# Zinc finger protein 621 (ZNF621), Homo sapiens

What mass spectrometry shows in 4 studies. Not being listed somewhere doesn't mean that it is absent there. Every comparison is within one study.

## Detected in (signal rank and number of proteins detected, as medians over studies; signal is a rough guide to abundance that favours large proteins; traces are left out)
* neutrophils  no. 3100 of 5000 (1 study)
* 22Rv1 cells  no. 4000 of 7300 (1 study)
* HepG2 cells  no. 4600 of 7100 (2 studies, 2800 to 6300)